**Activated platelet-rich plasma versus platelet-poor plasma from elderly human patients [1-138 of 277]**

Platelet-rich plasma is used as an autologous therapy to promote tissue repair, because platelets release growth factors and adhesive proteins when activated. Here, blood from elderly patients was split by centrifugation into platelet-rich and platelet-poor plasma. The platelet-rich fraction was activated with calcium gluconate and heparin at 37 °C and the released factors were collected as supernatant; the platelet-poor fraction was processed the same way without incubation. Both were depleted of abundant plasma proteins before LC-MS/MS.

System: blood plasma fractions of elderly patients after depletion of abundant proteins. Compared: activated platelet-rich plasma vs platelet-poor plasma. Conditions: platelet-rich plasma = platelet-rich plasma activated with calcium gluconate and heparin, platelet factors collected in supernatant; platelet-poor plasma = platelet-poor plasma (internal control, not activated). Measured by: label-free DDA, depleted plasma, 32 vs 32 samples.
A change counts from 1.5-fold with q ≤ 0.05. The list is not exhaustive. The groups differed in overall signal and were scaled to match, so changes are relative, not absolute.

Of 799 proteins compared, 228 were higher and 49 lower in “platelet-rich plasma” than in “platelet-poor plasma”.

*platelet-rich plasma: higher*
* BIN2 (Bridging integrator 2) [Q9UBW5] — 250x
* ITGB3 (Integrin beta-3) [P05106] — 210x
* TAGLN2 (Transgelin-2) [P37802] — 160x
* GP5 (Platelet glycoprotein V) [P40197] — 150x
* ARHGDIB (Rho GDP-dissociation inhibitor 2) [P52566] — 130x
* RAP1B (Ras-related protein Rap-1b) [P61224] — 110x
* YWHAZ (14-3-3 protein zeta/delta) [P63104] — 96x
* HSPA8 (Heat shock cognate 71 kDa protein) [P11142] — 95x
* PARVB (Beta-parvin) [Q9HBI1] — 95x
* SH3BGRL3 (SH3 domain-binding glutamic acid-rich-like protein 3) [Q9H299] — 86x
* CFL1 (Cofilin-1) [P23528] — 79x
* LIMS1 (LIM and senescent cell antigen-like-containing domain protein 1) [P48059] — 71x
* TPI1 (Triosephosphate isomerase) [P60174] — 70x
* TPM3 (Tropomyosin alpha-3 chain) [P06753] — 70x
* TPM4 (Tropomyosin alpha-4 chain) [P67936] — 64x
* CAVIN2 (Caveolae-associated protein 2) [O95810] — 63x
* ACTB (Actin, cytoplasmic 1) [P60709] — 57x
* HSPB1 (Heat shock protein beta-1) [P04792] — 55x
* UBE2O ((E3-independent) E2 ubiquitin-conjugating enzyme) [Q9C0C9] — 53x
* DSTN (Destrin) [P60981] — 51x
* PF4 (Platelet factor 4) [P02776] — 50x
* TMSB4X (Thymosin beta-4) [P62328] — 48x
* FLNA (Filamin-A) [P21333] — 45x
* ACTN1 (Alpha-actinin-1) [P12814] — 44x
* PPIB (Peptidyl-prolyl cis-trans isomerase B) [P23284] — 43x
* PPIA (Peptidyl-prolyl cis-trans isomerase A) [P62937] — 42x
* GP6 (Platelet glycoprotein VI) [Q9HCN6] — 42x
* TUBA4A (Tubulin alpha-4A chain) [P68366] — 39x
* GAPDH (Glyceraldehyde-3-phosphate dehydrogenase) [P04406] — 39x
* PRDX1 (Peroxiredoxin-1) [Q06830] — 38x
* PKM (Pyruvate kinase PKM) [P14618] — 37x
* LASP1 (LIM and SH3 domain protein 1) [Q14847] — 37x
* WDR1 (WD repeat-containing protein 1) [O75083] — 35x
* RAB11B (Ras-related protein Rab-11B) [Q15907] — 35x
* ALDOA (Fructose-bisphosphate aldolase A) [P04075] — 31x
* PRDX6 (Peroxiredoxin-6) [P30041] — 31x
* GSTO1 (Glutathione S-transferase omega-1) [P78417] — 27x
* CORO1C (Coronin-1C) [Q9ULV4] — 26x
* MTPN (Myotrophin) [P58546] — 26x
* NSFL1C (NSFL1 cofactor p47) [Q9UNZ2] — 25x
* TXN (Thioredoxin) [P10599] — 23x
* PFN1 (Profilin-1) [P07737] — 23x
* CORO1A (Coronin-1A) [P31146] — 23x
* PGK1 (Phosphoglycerate kinase 1) [P00558] — 22x
* UBA52 (Ubiquitin-ribosomal protein eL40 fusion protein) [P62987] — 22x
* PPBP (Platelet basic protein) [P02775] — 21x
* TUBB (Tubulin beta chain) [P07437] — 21x
* CSRP1 (Cysteine and glycine-rich protein 1) [P21291] — 21x
* ARPC3 (Actin-related protein 2/3 complex subunit 3) [O15145] — 20x
* COTL1 (Coactosin-like protein) [Q14019] — 20x
* SERPINB1 (Leukocyte elastase inhibitor) [P30740] — 19x
* DBNL (Drebrin-like protein) [Q9UJU6] — 18x
* FKBP1A (Peptidyl-prolyl cis-trans isomerase FKBP1A) [P62942] — 17x
* LDHA (L-lactate dehydrogenase A chain) [P00338] — 17x
* ILK (Scaffold protein ILK) [Q13418] — 17x
* TALDO1 (Transaldolase) [P37837] — 17x
* VCL (Vinculin) [P18206] — 17x
* GSTP1 (Glutathione S-transferase P) [P09211] — 16x
* DUSP3 (Dual specificity protein phosphatase 3) [P51452] — 15x
* TUBA1C (Tubulin alpha-1C chain) [Q9BQE3] — 15x
* MAPRE2 (Microtubule-associated protein RP/EB family member 2) [Q15555] — 15x
* PGAM1 (Phosphoglycerate mutase 1) [P18669] — 15x
* PEBP1 (Phosphatidylethanolamine-binding protein 1) [P30086] — 14x
* GRAP2 (GRB2-related adapter protein 2) [O75791] — 14x
* YWHAH (14-3-3 protein eta) [Q04917] — 14x
* DBN1 (Drebrin) [Q16643] — 14x
* CAPZB (F-actin-capping protein subunit beta) [P47756] — 14x
* PGLS (6-phosphogluconolactonase) [O95336] — 14x
* CALD1 (Caldesmon) [Q05682] — 13x
* PDLIM7 (PDZ and LIM domain protein 7) [Q9NR12] — 12x
* S100A6 (Protein S100-A6) [P06703] — 12x
* SRGN (Serglycin) [P10124] — 12x
* ARPC5 (Actin-related protein 2/3 complex subunit 5) [O15511] — 12x
* TUBB1 (Tubulin beta-1 chain) [Q9H4B7] — 12x
* MDH1 (Malate dehydrogenase, cytoplasmic) [P40925] — 12x
* SOD1 (Superoxide dismutase [Cu-Zn]) [P00441] — 11x
* TPT1 (Translationally-controlled tumor protein) [P13693] — 11x
* FYB1 (FYN-binding protein 1) [O15117] — 11x
* PLEK (Pleckstrin) [P08567] — 11x
* CAPZA1 (F-actin-capping protein subunit alpha-1) [P52907] — 10x
* CLIC4 (Chloride intracellular channel protein 4) [Q9Y696] — 10x
* CNN2 (Calponin-2) [Q99439] — 10x
* NAP1L1 (Nucleosome assembly protein 1-like 1) [P55209] — 10x
* CTTN (Src substrate cortactin) [Q14247] — 10x
* ACTR3 (Actin-related protein 3) [P61158] — 9.8x
* ACTR2 (Actin-related protein 2) [P61160] — 9.6x
* CAPN1 (Calpain-1 catalytic subunit) [P07384] — 9.3x
* MYL6 (Myosin light polypeptide 6) [P60660] — 9.3x
* RTN1 (Reticulon-1) [Q16799] — 9.1x

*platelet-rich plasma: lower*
* TPP2 (Tripeptidyl-peptidase 2) [P29144] — 10x
* FGG (Fibrinogen gamma chain) [P02679] — 6.7x
* FN1 (Fibronectin) [P02751] — 5.5x
* FGB (Fibrinogen beta chain) [P02675] — 3.8x
* RAP1GAP2 (Rap1 GTPase-activating protein 2) [Q684P5] — 3.5x
* MERTK (Tyrosine-protein kinase Mer) [Q12866] — 2.9x
* ECM1 (Extracellular matrix protein 1) [Q16610] — 2.5x
* FGL1 (Fibrinogen-like protein 1) [Q08830] — 2.4x
* COL6A1 (Collagen alpha-1(VI) chain) [P12109] — 2.4x
* FGA (Fibrinogen alpha chain) [P02671] — 2.3x
* PSMA6 (Proteasome subunit alpha type-6) [P60900] — 2.1x
* DNM1L (Dynamin-1-like protein) [O00429] — 2x
* VWF (von Willebrand factor) [P04275] — 1.9x
* APOC4 (Apolipoprotein C-IV) [P55056] — 1.9x
* ALAD (Delta-aminolevulinic acid dehydratase) [P13716] — 1.9x
* PROZ (Vitamin K-dependent protein Z) [P22891] — 1.8x
* GM2A (Ganglioside GM2 activator) [P17900] — 1.8x
* LBP (Lipopolysaccharide-binding protein) [P18428] — 1.7x
* F10 (Coagulation factor X) [P00742] — 1.7x
* F7 (Coagulation factor VII) [P08709] — 1.7x
* PRAP1 (Proline-rich acidic protein 1) [Q96NZ9] — 1.7x
* MST1L (Putative macrophage stimulating 1-like protein) [Q2TV78] — 1.6x
* DSG2 (Desmoglein-2) [Q14126] — 1.6x
* EFEMP1 (EGF-containing fibulin-like extracellular matrix protein 1) [Q12805] — 1.6x
* IGF2R (Cation-independent mannose-6-phosphate receptor) [P11717] — 1.6x
* ADAMTSL2 (ADAMTS-like protein 2) [Q86TH1] — 1.6x
* PSMD10 (26S proteasome non-ATPase regulatory subunit 10) [O75832] — 1.6x
* PTPRF (Receptor-type tyrosine-protein phosphatase F) [P10586] — 1.6x
* NAGLU (Alpha-N-acetylglucosaminidase) [P54802] — 1.6x
* BST1 (ADP-ribosyl cyclase/cyclic ADP-ribose hydrolase 2) [Q10588] — 1.6x
* SERPINF2 (Alpha-2-antiplasmin) [P08697] — 1.6x
* CDH13 (Cadherin-13) [P55290] — 1.6x
* SERPINA10 (Protein Z-dependent protease inhibitor) [Q9UK55] — 1.6x
* AOC3 (Amine oxidase [copper-containing] 3) [Q16853] — 1.5x
* DPP4 (Dipeptidyl peptidase 4) [P27487] — 1.5x
* ASGR2 (Asialoglycoprotein receptor 2) [P07307] — 1.5x
* PCOLCE (Procollagen C-endopeptidase enhancer 1) [Q15113] — 1.5x
* CLEC11A (C-type lectin domain family 11 member A) [Q9Y240] — 1.5x
* FBLN1 (Fibulin-1) [P23142] — 1.5x
* ENG (Endoglin) [P17813] — 1.5x
* F5 (Coagulation factor V) [P12259] — 1.5x
* THBS4 (Thrombospondin-4) [P35443] — 1.5x
* IGKV4-1 (Immunoglobulin kappa variable 4-1) [P06312] — 1.5x
* COLEC10 (Collectin-10) [Q9Y6Z7] — 1.5x
* PIGR (Polymeric immunoglobulin receptor) [P01833] — 1.5x
* ALDOB (Fructose-bisphosphate aldolase B) [P05062] — 1.5x
* HSPG2 (Basement membrane-specific heparan sulfate proteoglycan core protein) [P98160] — 1.5x
* PVR (Poliovirus receptor) [P15151] — 1.5x
* IGHV4-34 (Immunoglobulin heavy variable 4-34) [P06331] — 1.5x

Proteins rising in the activated platelet-rich fraction are platelet constituents: the integrin beta-3 and glycoproteins V and VI of the platelet surface, the chemokine platelet factor 4, and cytoskeletal proteins such as transgelin-2, cofilin, filamin-A and alpha-actinin-1. Fibrinogen chains, von Willebrand factor and coagulation factors V, VII and X fall, consistent with their consumption into a clot during calcium-driven activation. The comparison therefore mixes platelet content with the effects of activation and clotting, not platelet number alone.